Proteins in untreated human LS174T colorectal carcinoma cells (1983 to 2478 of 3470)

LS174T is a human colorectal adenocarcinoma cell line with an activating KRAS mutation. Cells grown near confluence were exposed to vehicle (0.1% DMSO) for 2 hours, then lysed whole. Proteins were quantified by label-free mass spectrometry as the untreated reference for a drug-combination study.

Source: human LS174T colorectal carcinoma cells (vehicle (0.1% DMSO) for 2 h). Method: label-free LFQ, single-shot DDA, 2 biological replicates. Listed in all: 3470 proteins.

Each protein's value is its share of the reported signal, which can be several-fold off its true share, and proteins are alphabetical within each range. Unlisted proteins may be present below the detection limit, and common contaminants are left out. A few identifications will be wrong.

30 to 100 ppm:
• ACOT9 (Acyl-coenzyme A thioesterase 9, mitochondrial)
• AP2A2 (AP-2 complex subunit alpha-2)
• AP2S1 (AP-2 complex subunit sigma)
• ARFIP2 (Arfaptin-2)
• ARL8B (ADP-ribosylation factor-like protein 8B)
• ARPC5L (Actin-related protein 2/3 complex subunit 5-like protein)
• ASPH (Aspartyl/asparaginyl beta-hydroxylase)
• BIN1 (Myc box-dependent-interacting protein 1)
• CISD1 (CDGSH iron-sulfur domain-containing protein 1)
• CMC1 (COX assembly mitochondrial protein homolog)
• COPS7A (COP9 signalosome complex subunit 7a)
• COPS8 (COP9 signalosome complex subunit 8)
• COX7A2 (Cytochrome c oxidase subunit 7A2, mitochondrial)
• CTDP1 (RNA polymerase II subunit A C-terminal domain phosphatase)
• DCTD (Deoxycytidylate deaminase)
• DCUN1D1 (DCN1-like protein 1)
• DIDO1 (Death-inducer obliterator 1)
• DOCK7 (Dedicator of cytokinesis protein 7)
• DUSP12 (Dual specificity protein phosphatase 12)
• EIPR1 (EARP and GARP complex-interacting protein 1)
• EXOSC2 (Exosome complex component RRP4)
• FAF2 (FAS-associated factor 2)
• FAM83H (Protein FAM83H)
• FIS1 (Mitochondrial fission 1 protein)
• FXR2 (RNA-binding protein FXR2)
• GATAD2B (Transcriptional repressor p66-beta)
• GCAT (2-amino-3-ketobutyrate coenzyme A ligase, mitochondrial)
• GEMIN4 (Gem-associated protein 4)
• GIPC1 (PDZ domain-containing protein GIPC1)
• GNA11 (Guanine nucleotide-binding protein subunit alpha-11)
• GNG12 (Guanine nucleotide-binding protein G(I)/G(S)/G(O) subunit gamma-12)
• GPX4 (Phospholipid hydroperoxide glutathione peroxidase GPX4)
• HEBP2 (Heme-binding protein 2)
• HGS (Hepatocyte growth factor-regulated tyrosine kinase substrate)
• HMGN3 (High mobility group nucleosome-binding domain-containing protein 3)
• HP1BP3 (Heterochromatin protein 1-binding protein 3)
• HTATIP2 (Protein HTATIP2)
• ITPK1 (Inositol-tetrakisphosphate 1-kinase)
• KGD4 (Alpha-ketoglutarate dehydrogenase component 4)
• KIF11 (Kinesin-like protein KIF11)
• KIF2A (Kinesin-like protein KIF2A)
• KLC2 (Kinesin light chain 2)
• LAMTOR3 (Ragulator complex protein LAMTOR3)
• LSG1 (Large subunit GTPase 1 homolog)
• MAP2K3 (Dual specificity mitogen-activated protein kinase kinase 3)
• MDN1 (Midasin)
• MRPL17 (Large ribosomal subunit protein bL17m)
• MRPL24 (Large ribosomal subunit protein uL24m)
• MRPL38 (Large ribosomal subunit protein mL38)
• MRPL48 (Large ribosomal subunit protein mL48)
• NDRG3 (Protein NDRG3)
• NDUFA12 (NADH dehydrogenase [ubiquinone] 1 alpha subcomplex subunit 12)
• NNT (NAD(P) transhydrogenase, mitochondrial)
• NOB1 (RNA-binding protein NOB1)
• NUP54 (Nucleoporin p54)
• PAF1 (RNA polymerase II-associated factor 1 homolog)
• PALLD (Palladin)
• PMVK (Phosphomevalonate kinase)
• PODXL (Podocalyxin)
• POLR2L (DNA-directed RNA polymerases I, II, and III subunit RPABC5)
• PRPF31 (U4/U6 small nuclear ribonucleoprotein Prp31)
• PRRC2A (Protein PRRC2A)
• PSMF1 (Proteasome inhibitor PI31 subunit)
• RAB18 (Ras-related protein Rab-18)
• RAB1A (Ras-related protein Rab-1A)
• RABGGTB (Geranylgeranyl transferase type-2 subunit beta)
• RAMAC (RNA guanine-N7 methyltransferase activating subunit)
• RELA (Transcription factor p65)
• RFC3 (Replication factor C subunit 3)
• SCYL1 (N-terminal kinase-like protein)
• SEPTIN8 (Septin-8)
• STT3A (Dolichyl-diphosphooligosaccharide--protein glycosyltransferase subunit STT3A)
• STXBP3 (Syntaxin-binding protein 3)
• SYNGR2 (Synaptogyrin-2)
• TBC1D15 (TBC1 domain family member 15)
• THYN1 (Thymocyte nuclear protein 1)
• TIPRL (TIP41-like protein)
• TLN2 (Talin-2)
• UROD (Uroporphyrinogen decarboxylase)
• XRCC1 (DNA repair protein XRCC1)
• ZNF598 (E3 ubiquitin-protein ligase ZNF598)

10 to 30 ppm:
• AAGAB (Alpha- and gamma-adaptin-binding protein p34)
• ABR (Active breakpoint cluster region-related protein)
• ACTR1B (Beta-centractin)
• ADAM10 (Disintegrin and metalloproteinase domain-containing protein 10)
• ADAM9 (Disintegrin and metalloproteinase domain-containing protein 9)
• ADGRE5 (Adhesion G protein-coupled receptor E5)
• ADPRS (ADP-ribosylhydrolase ARH3)
• AFDN (Afadin)
• AIFM2 (Ferroptosis suppressor protein 1)
• AKAP1 (A-kinase anchor protein 1, mitochondrial)
• AKR1C2 (Aldo-keto reductase family 1 member C2)
• ALDH4A1 (Delta-1-pyrroline-5-carboxylate dehydrogenase, mitochondrial)
• ALDH6A1 (Methylmalonate-semialdehyde/malonate-semialdehyde dehydrogenase [acylating], mitochondrial)
• AMPD2 (AMP deaminase 2)
• ANK3 (Ankyrin-3)
• ANKFY1 (Rabankyrin-5)
• AP1G2 (AP-1 complex subunit gamma-like 2)
• AP1M1 (AP-1 complex subunit mu-1)
• AP1S1 (AP-1 complex subunit sigma-1A)
• AQR (RNA helicase aquarius)
• ARHGDIB (Rho GDP-dissociation inhibitor 2)
• ARHGEF7 (Rho guanine nucleotide exchange factor 7)
• ARMC6 (Armadillo repeat-containing protein 6)
• ARMT1 (Damage-control phosphatase ARMT1)
• ARRB1 (Beta-arrestin-1)
• ASAH1 (Acid ceramidase)
• ASF1A (Histone chaperone ASF1A)
• ASF1B (Histone chaperone ASF1B)
• ASH2L (Set1/Ash2 histone methyltransferase complex subunit ASH2)
• ATG4B (Cysteine protease ATG4B)
• ATP5ME (ATP synthase F(0) complex subunit e, mitochondrial)
• ATP6V0A1 (V-type proton ATPase 116 kDa subunit a 1)
• ATP6V0D1 (V-type proton ATPase subunit d 1)
• ATP6V1H (V-type proton ATPase subunit H)
• B2M (Beta-2-microglobulin)
• BAG5 (BAG family molecular chaperone regulator 5)
• BCAT1 (Branched-chain-amino-acid aminotransferase, cytosolic)
• BDH1 (D-beta-hydroxybutyrate dehydrogenase, mitochondrial)
• BRAT1 (Integrator complex assembly factor BRAT1)
• BROX (BRO1 domain-containing protein BROX)
• BTF3L4 (Transcription factor BTF3 homolog 4)
• C5orf22 (UPF0489 protein C5orf22)
• C8orf82 (UPF0598 protein C8orf82)
• C9orf78 (Splicing factor C9orf78)
• CADPS (Calcium-dependent secretion activator 1)
• CAPG (Macrophage-capping protein)
• CARMIL1 (F-actin-uncapping protein LRRC16A)
• CASP2 (Caspase-2)
• CCDC25 (Coiled-coil domain-containing protein 25)
• CCDC97 (Coiled-coil domain-containing protein 97)
• CD2BP2 (CD2 antigen cytoplasmic tail-binding protein 2)
• CD46 (Membrane cofactor protein)
• CDC20 (Cell division cycle protein 20 homolog)
• CDC40 (Pre-mRNA-processing factor 17)
• CDC73 (Parafibromin)
• CDK2 (Cyclin-dependent kinase 2)
• CDK5 (Cyclin-dependent kinase 5)
• CHCHD6 (MICOS complex subunit MIC25)
• CHDH (Choline dehydrogenase, mitochondrial)
• CHMP1A (Charged multivesicular body protein 1a)
• CHMP2A (Charged multivesicular body protein 2a)
• CHTOP (Chromatin target of PRMT1 protein)
• CLASP2 (CLIP-associating protein 2)
• CLPTM1 (Putative lipid scramblase CLPTM1)
• CNOT2 (CCR4-NOT transcription complex subunit 2)
• CNOT9 (CCR4-NOT transcription complex subunit 9)
• COA3 (Cytochrome c oxidase assembly factor 3 homolog, mitochondrial)
• COG4 (Conserved oligomeric Golgi complex subunit 4)
• COMMD3 (COMM domain-containing protein 3)
• CPD (Carboxypeptidase D)
• CPS1 (Carbamoyl-phosphate synthase [ammonia], mitochondrial)
• CPSF3 (Cleavage and polyadenylation specificity factor subunit 3)
• CRYL1 (Lambda-crystallin homolog)
• CTR9 (RNA polymerase-associated protein CTR9 homolog)
• CUL1 (Cullin-1)
• CUL4A (Cullin-4A)
• CUL4B (Cullin-4B)
• CYP2S1 (Cytochrome P450 2S1)
• DARS2 (Aspartate--tRNA ligase, mitochondrial)
• DCAF1 (DDB1- and CUL4-associated factor 1)
• DCK (Deoxycytidine kinase)
• DCP1A (mRNA-decapping enzyme 1A)
• DDX20 (Probable ATP-dependent RNA helicase DDX20)
• DERA (Deoxyribose-phosphate aldolase)
• DHRS4/DHRS4L2 (Dehydrogenase/reductase SDR family member 4)
• DHX16 (Pre-mRNA-splicing factor ATP-dependent RNA helicase DHX16)
• DHX29 (ATP-dependent RNA helicase DHX29)
• DHX38 (Pre-mRNA-splicing factor ATP-dependent RNA helicase PRP16)
• DIS3L2 (DIS3-like exonuclease 2)
• DNAAF10 (Dynein axonemal assembly factor 10)
• DNAAF5 (Dynein axonemal assembly factor 5)
• DOHH (Deoxyhypusine hydroxylase)
• DPF2 (Zinc finger protein ubi-d4)
• DPP9 (Dipeptidyl peptidase 9)
• DTX3L (E3 ubiquitin-protein ligase DTX3L)
• DUSP3 (Dual specificity protein phosphatase 3)
• DYNC1LI2 (Cytoplasmic dynein 1 light intermediate chain 2)
• EGFR (Epidermal growth factor receptor)
• EIF4EBP1 (Eukaryotic translation initiation factor 4E-binding protein 1)
• ENOPH1 (Enolase-phosphatase E1)
• EPB41L1 (Band 4.1-like protein 1)
• EPS15L1 (Epidermal growth factor receptor substrate 15-like 1)
• ERAL1 (GTPase Era, mitochondrial)
• ERI1 (3'-5' exoribonuclease 1)
• ESF1 (ESF1 homolog)
• EVPL (Envoplakin)
• EXOC4 (Exocyst complex component 4)
• EXOSC1 (Exosome complex component CSL4)
• EXOSC5 (Exosome complex component RRP46)
• FABP1 (Fatty acid-binding protein, liver)
• FAF1 (FAS-associated factor 1)
• FANCI (Fanconi anemia group I protein)
• FCHO2 (F-BAR domain only protein 2)
• FERMT1 (Fermitin family homolog 1)
• FIP1L1 (Pre-mRNA 3'-end-processing factor FIP1)
• FKBP8 (Peptidyl-prolyl cis-trans isomerase FKBP8)
• FLOT2 (Flotillin-2)
• FN3K (Fructosamine-3-kinase)
• FNBP1L (Formin-binding protein 1-like)
• GADD45GIP1 (Large ribosomal subunit protein mL64)
• GAGE12F/GAGE2E/GAGE12I/… (G antigen 12F)
• GALK2 (N-acetylgalactosamine kinase)
• GALNT3 (Polypeptide N-acetylgalactosaminyltransferase 3)
• GATC (Glutamyl-tRNA(Gln) amidotransferase subunit C, mitochondrial)
• GBA1 (Lysosomal acid glucosylceramidase)
• GCA (Grancalcin)
• GLB1 (Beta-galactosidase)
• GLUL (Glutamine synthetase)
• GNAT3 (Guanine nucleotide-binding protein G(t) subunit alpha-3)
• GNL2 (Nucleolar GTP-binding protein 2)
• GNS (N-acetylglucosamine-6-sulfatase)
• GOLGA2 (Golgin subfamily A member 2)
• GOLGA3 (Golgin subfamily A member 3)
• GOPC (Golgi-associated PDZ and coiled-coil motif-containing protein)
• GPATCH4 (G patch domain-containing protein 4)
• GRK2 (Beta-adrenergic receptor kinase 1)
• GTF2B (Transcription initiation factor IIB)
• GTF3C1 (General transcription factor 3C polypeptide 1)
• GTPBP1 (GTP-binding protein 1)
• GTSF1 (Gametocyte-specific factor 1)
• H1-10 (Histone H1.10)
• H1-4 (Histone H1.4)
• HAGH (Hydroxyacylglutathione hydrolase, mitochondrial)
• HARS2 (Histidine--tRNA ligase, mitochondrial)
• HDHD2 (Haloacid dehalogenase-like hydrolase domain-containing protein 2)
• HEXA (Beta-hexosaminidase subunit alpha)
• HIBCH (3-hydroxyisobutyryl-CoA hydrolase, mitochondrial)
• HM13 (Signal peptide peptidase)
• HSD17B8 ((3R)-3-hydroxyacyl-CoA dehydrogenase)
• IDH3G (Isocitrate dehydrogenase [NAD] subunit gamma, mitochondrial)
• ILVBL (2-hydroxyacyl-CoA lyase 2)
• IMP3 (U3 small nucleolar ribonucleoprotein protein IMP3)
• ISOC2 (Isochorismatase domain-containing protein 2)
• IWS1 (Protein IWS1 homolog)
• JAG1 (Protein jagged-1)
• KDM2A (Lysine-specific demethylase 2A)
• KIF2C (Kinesin-like protein KIF2C)
• KIF4A/KIF4B (Chromosome-associated kinesin KIF4A)
• KIFBP (KIF-binding protein)
• KRI1 (Protein KRI1 homolog)
• KRR1 (KRR1 small subunit processome component homolog)
• LAMB1 (Laminin subunit beta-1)
• LAMTOR2 (Ragulator complex protein LAMTOR2)
• LAMTOR5 (Ragulator complex protein LAMTOR5)
• LARP4B (La-related protein 4B)
• LARS2 (Leucine--tRNA ligase, mitochondrial)
• LEO1 (RNA polymerase-associated protein LEO1)
• LRRC1 (Leucine-rich repeat-containing protein 1)
• LSM12 (Protein LSM12)
• LTV1 (Protein LTV1 homolog)
• LUC7L (Putative RNA-binding protein Luc7-like 1)
• LYRM7 (Complex III assembly factor LYRM7)
• LZIC (Protein LZIC)
• MAIP1 (m-AAA protease-interacting protein 1, mitochondrial)
• MAP2K4 (Dual specificity mitogen-activated protein kinase kinase 4)
• MAPK3 (Mitogen-activated protein kinase 3)
• MAPRE2 (Microtubule-associated protein RP/EB family member 2)
• MARCKS (Myristoylated alanine-rich C-kinase substrate)
• MCAT (Malonyl-CoA-acyl carrier protein transacylase, mitochondrial)
• MDC1 (Mediator of DNA damage checkpoint protein 1)
• MEPCE (7SK snRNA methylphosphate capping enzyme)
• MGMT (Methylated-DNA--protein-cysteine methyltransferase)
• MIA3 (Transport and Golgi organization protein 1 homolog)
• MICOS13 (MICOS complex subunit MIC13)
• MIPEP (Mitochondrial intermediate peptidase)
• MME (Neprilysin)
• MOGS (Mannosyl-oligosaccharide glucosidase)
• MPI (Mannose-6-phosphate isomerase)
• MPRIP (Myosin phosphatase Rho-interacting protein)
• MROH1 (Maestro heat-like repeat-containing protein family member 1)
• MRPL18 (Large ribosomal subunit protein uL18m)
• MRPL2 (Large ribosomal subunit protein uL2m)
• MRPL27 (Large ribosomal subunit protein bL27m)
• MRPL28 (Large ribosomal subunit protein bL28m)
• MRPL43 (Large ribosomal subunit protein mL43)
• MRPL47 (Large ribosomal subunit protein uL29m)
• MRPL49 (Large ribosomal subunit protein mL49)
• MRPL50 (Large ribosomal subunit protein mL50)
• MRPL53 (Large ribosomal subunit protein mL53)
• MRPL58 (Large ribosomal subunit protein mL62)
• MRPL9 (Large ribosomal subunit protein bL9m)
• MRPS25 (Small ribosomal subunit protein mS25)
• MRPS26 (Small ribosomal subunit protein mS26)
• MRPS31 (Small ribosomal subunit protein mS31)
• MSI2 (RNA-binding protein Musashi homolog 2)
• MTA1 (Metastasis-associated protein MTA1)
• MTPAP (Poly(A) RNA polymerase, mitochondrial)
• MTX1 (Metaxin-1)
• MTX2 (Metaxin-2)
• MVD (Diphosphomevalonate decarboxylase)
• MYO1E (Unconventional myosin-Ie)
• NAA25 (N-alpha-acetyltransferase 25, NatB auxiliary subunit)
• NADK2 (NAD kinase 2, mitochondrial)
• NCEH1 (Neutral cholesterol ester hydrolase 1)
• NCLN (BOS complex subunit NCLN)
• NDUFA7 (NADH dehydrogenase [ubiquinone] 1 alpha subcomplex subunit 7)
• NDUFB1 (NADH dehydrogenase [ubiquinone] 1 beta subcomplex subunit 1)
• NDUFB4 (NADH dehydrogenase [ubiquinone] 1 beta subcomplex subunit 4)
• NEDD4L (E3 ubiquitin-protein ligase NEDD4-like)
• NELFA (Negative elongation factor A)
• NENF (Neudesin)
• NEU1 (Sialidase-1)
• NFKB1 (Nuclear factor NF-kappa-B p105 subunit)
• NFS1 (Cysteine desulfurase)
• NFU1 (NFU1 iron-sulfur cluster scaffold homolog, mitochondrial)
• NHLRC2 (NHL repeat-containing protein 2)
• NIF3L1 (NIF3-like protein 1)
• NIP7 (60S ribosome subunit biogenesis protein NIP7 homolog)
• NOL10 (Nucleolar protein 10)
• NOL11 (Nucleolar protein 11)
• NOP14 (Nucleolar protein 14)
• NPM3 (Nucleoplasmin-3)
• NPTN (Neuroplastin)
• NRDC (Nardilysin)
• NSA2 (Ribosome biogenesis protein NSA2 homolog)
• NSDHL (Sterol-4-alpha-carboxylate 3-dehydrogenase, decarboxylating)
• NSUN5 (28S rRNA (cytosine-C(5))-methyltransferase)
• NT5C2 (Cytosolic purine 5'-nucleotidase)
• NUDT12 (NAD-capped RNA hydrolase NUDT12)
• NUDT19 (Acyl-coenzyme A diphosphatase NUDT19)
• NUDT2 (Bis(5'-nucleosyl)-tetraphosphatase [asymmetrical])
• NUP210 (Nuclear pore membrane glycoprotein 210)
• OCLN (Occludin)
• OGA (Protein O-GlcNAcase)
• OGFOD1 (Prolyl 3-hydroxylase OGFOD1)
• P4HA1 (Prolyl 4-hydroxylase subunit alpha-1)
• PAAF1 (Proteasomal ATPase-associated factor 1)
• PAK4 (Serine/threonine-protein kinase PAK 4)
• PARN (Poly(A)-specific ribonuclease PARN)
• PC (Pyruvate carboxylase, mitochondrial)
• PCCB (Propionyl-CoA carboxylase beta chain, mitochondrial)
• PCID2 (PCI domain-containing protein 2)
• PDCD2L (Programmed cell death protein 2-like)
• PDCL3 (Phosducin-like protein 3)
• PDIA5 (Protein disulfide-isomerase A5)
• PDP1 ([Pyruvate dehydrogenase [acetyl-transferring]]-phosphatase 1, mitochondrial)
• PDPR (Pyruvate dehydrogenase phosphatase regulatory subunit, mitochondrial)
• PEX19 (Peroxisomal biogenesis factor 19)
• PICALM (Phosphatidylinositol-binding clathrin assembly protein)
• PIH1D1 (PIH1 domain-containing protein 1)
• PNO1 (RNA-binding protein PNO1)
• POLD1 (DNA polymerase delta catalytic subunit)
• POLD2 (DNA polymerase delta subunit 2)
• POLE3 (DNA polymerase epsilon subunit 3)
• POLR1D (DNA-directed RNA polymerases I and III subunit RPAC2)
• POLR1G (DNA-directed RNA polymerase I subunit RPA34)
• POLR2E (DNA-directed RNA polymerases I, II, and III subunit RPABC1)
• POLR2G (DNA-directed RNA polymerase II subunit RPB7)
• PPAN (Suppressor of SWI4 1 homolog)
• PPCS (Phosphopantothenate--cysteine ligase)
• PPFIA1 (Liprin-alpha-1)
• PPHLN1 (Periphilin-1)
• PPIC (Peptidyl-prolyl cis-trans isomerase C)
• PPIL4 (Peptidyl-prolyl cis-trans isomerase-like 4)
• PPL (Periplakin)
• PPP1R13L (RelA-associated inhibitor)
• PPP1R2/PPP1R2B (Protein phosphatase inhibitor 2)
• PPP2R5E (Serine/threonine-protein phosphatase 2A 56 kDa regulatory subunit epsilon isoform)
• PPP4R1 (Serine/threonine-protein phosphatase 4 regulatory subunit 1)
• PPP4R3A (Serine/threonine-protein phosphatase 4 regulatory subunit 3A)
• PRIM1 (DNA primase small subunit)
• PRKAA1 (5'-AMP-activated protein kinase catalytic subunit alpha-1)
• PRKAR1A (cAMP-dependent protein kinase type I-alpha regulatory subunit)
• PRKCI (Protein kinase C iota type)
• PRKRA (Interferon-inducible double-stranded RNA-dependent protein kinase activator A)
• PRMT3 (Protein arginine N-methyltransferase 3)
• PRPSAP2 (Phosphoribosyl pyrophosphate synthase-associated protein 2)
• PSME4 (Proteasome activator complex subunit 4)
• PSPH (Phosphoserine phosphatase)
• PTER (N-acetyltaurine hydrolase)
• PTGR2 (Prostaglandin reductase 2)
• PTRH2 (Peptidyl-tRNA hydrolase 2, mitochondrial)
• PURA (Transcriptional activator protein Pur-alpha)
• QRSL1 (Glutamyl-tRNA(Gln) amidotransferase subunit A, mitochondrial)
• QTRT2 (Queuine tRNA-ribosyltransferase accessory subunit 2)
• RAB11FIP1 (Rab11 family-interacting protein 1)
• RAB8A (Ras-related protein Rab-8A)
• RABGGTA (Geranylgeranyl transferase type-2 subunit alpha)
• RAD23A (UV excision repair protein RAD23 homolog A)
• RALA (Ras-related protein Ral-A)
• RB1 (Retinoblastoma-associated protein)
• RBBP9 (Serine hydrolase RBBP9)
• RBM26 (RNA-binding protein 26)
• RBX1 (E3 ubiquitin-protein ligase RBX1)
• RCL1 (RNA 3'-terminal phosphate cyclase-like protein)
• RCOR1 (REST corepressor 1)
• RDH11 (Retinol dehydrogenase 11)
• RER1 (Protein RER1)
• RHOT2 (Mitochondrial Rho GTPase 2)
• RIDA (2-iminobutanoate/2-iminopropanoate deaminase)
• RMDN3 (Regulator of microtubule dynamics protein 3)
• RNF114 (E3 ubiquitin-protein ligase RNF114)
• RNF2 (E3 ubiquitin-protein ligase RING2)
• RPRD1A (Regulation of nuclear pre-mRNA domain-containing protein 1A)
• RRAS2 (Ras-related protein R-Ras2)
• RRP15 (RRP15-like protein)
• RRP7A (Ribosomal RNA-processing protein 7 homolog A)
• RSF1 (Remodeling and spacing factor 1)
• RSU1 (Ras suppressor protein 1)
• S100A4 (Protein S100-A4)
• SAMM50 (Sorting and assembly machinery component 50 homolog)
• SAP30BP (SAP30-binding protein)
• SCAF8 (SR-related and CTD-associated factor 8)
• SCAMP1 (Secretory carrier-associated membrane protein 1)
• SCD (Stearoyl-CoA desaturase)
• SCO1 (Protein SCO1 homolog, mitochondrial)
• SCRIB (Protein scribble homolog)
• SEC11A (Signal peptidase complex catalytic subunit SEC11A)
• SEC24B (Protein transport protein Sec24B)
• SETD7 (Histone-lysine N-methyltransferase SETD7)
• SH3BP1 (SH3 domain-binding protein 1)
• SH3GLB2 (Endophilin-B2)
• SHPK (Sedoheptulokinase)
• SIGMAR1 (Sigma non-opioid intracellular receptor 1)
• SIN3A (Paired amphipathic helix protein Sin3a)
• SLC16A3 (Monocarboxylate transporter 4)
• SLC1A4 (Neutral amino acid transporter A)
• SLC29A1 (Equilibrative nucleoside transporter 1)
• SLC39A14 (Metal cation symporter ZIP14)
• SMAD3 (Mothers against decapentaplegic homolog 3)
• SMAD4 (Mothers against decapentaplegic homolog 4)
• SMARCB1 (SWI/SNF-related matrix-associated actin-dependent regulator of chromatin subfamily B member 1)
• SMARCC2 (SWI/SNF complex subunit SMARCC2)
• SMARCD2 (SWI/SNF-related matrix-associated actin-dependent regulator of chromatin subfamily D member 2)
• SNW1 (SNW domain-containing protein 1)
• SNX12 (Sorting nexin-12)
• SNX9 (Sorting nexin-9)
• SPCS2 (Signal peptidase complex subunit 2)
• SPON1 (Spondin-1)
• SPTLC2 (Serine palmitoyltransferase 2)
• SREK1 (Splicing regulatory glutamine/lysine-rich protein 1)
• SRP54 (Signal recognition particle subunit SRP54)
• SRPRA (Signal recognition particle receptor subunit alpha)
• SRXN1 (Sulfiredoxin-1)
• SSR1 (Translocon-associated protein subunit alpha)
• STAG2 (Cohesin subunit SA-2)
• STRN (Striatin)
• STRN4 (Striatin-4)
• STX12 (Syntaxin-12)
• SUMF2 (Inactive C-alpha-formylglycine-generating enzyme 2)
• SUPT4H1 (Transcription elongation factor SPT4)
• SUPV3L1 (ATP-dependent RNA helicase SUPV3L1, mitochondrial)
• SURF6 (Surfeit locus protein 6)
• SUZ12 (Polycomb protein SUZ12)
• SWAP70 (Switch-associated protein 70)
• SYMPK (Symplekin)
• TBC1D4 (TBC1 domain family member 4)
• TBL2 (Transducin beta-like protein 2)
• TCAF1 (TRPM8 channel-associated factor 1)
• TCF25 (Ribosome quality control complex subunit TCF25)
• TFB2M (Dimethyladenosine transferase 2, mitochondrial)
• THOC1 (THO complex subunit 1)
• THOC5 (THO complex subunit 5)
• THOC6 (THO complex subunit 6)
• TIA1 (Cytotoxic granule associated RNA binding protein TIA1)
• TIMM10 (Mitochondrial import inner membrane translocase subunit Tim10)
• TIMM8B (Mitochondrial import inner membrane translocase subunit Tim8 B)
• TMX2 (Thioredoxin-related transmembrane protein 2)
• TOE1 (Target of EGR1 protein 1)
• TOLLIP (Toll-interacting protein)
• TPP1 (Tripeptidyl-peptidase 1)
• TRIM21 (E3 ubiquitin-protein ligase TRIM21)
• TRIR (Telomerase RNA component interacting RNase)
• TRMT1L (tRNA (guanine(27)-N(2))-dimethyltransferase)
• TRNT1 (CCA tRNA nucleotidyltransferase 1, mitochondrial)
• TSC22D1 (TSC22 domain family protein 1)
• TSEN15 (tRNA-splicing endonuclease subunit Sen15)
• TTC27 (Tetratricopeptide repeat protein 27)
• TUBGCP2 (Gamma-tubulin complex component 2)
• UBE2H (Ubiquitin-conjugating enzyme E2 H)
• UBE4B (Ubiquitin conjugation factor E4 B)
• UBL4A (Ubiquitin-like protein 4A)
• UBL5 (Ubiquitin-like protein 5)
• UBQLN2 (Ubiquilin-2)
• UBQLN4 (Ubiquilin-4)
• UBR5 (E3 ubiquitin-protein ligase UBR5)
• UBXN7 (UBX domain-containing protein 7)
• UTP20 (Small subunit processome component 20 homolog)
• UTP3 (Something about silencing protein 10)
• UTP6 (U3 small nucleolar RNA-associated protein 6 homolog)
• VAC14 (Protein VAC14 homolog)
• VAPB (Vesicle-associated membrane protein-associated protein B/C)
• VPS26B (Vacuolar protein sorting-associated protein 26B)
• WDR48 (WD repeat-containing protein 48)
• WDR82 (WD repeat-containing protein 82)
• WRNIP1 (ATPase WRNIP1)
• XAB2 (Pre-mRNA-splicing factor SYF1)
• YAP1 (Transcriptional coactivator YAP1)
• YTHDC1 (YTH domain-containing protein 1)
• YY1 (Transcriptional repressor protein YY1)
• ZC3H18 (Zinc finger CCCH domain-containing protein 18)
• ZC3H4 (Zinc finger CCCH domain-containing protein 4)
• ZC3HAV1L (Zinc finger CCCH-type antiviral protein 1-like)
• ZNF330 (Zinc finger protein 330)
• ZNG1A/ZNG1C/ZNG1E/… (Zinc-regulated GTPase metalloprotein activator 1A)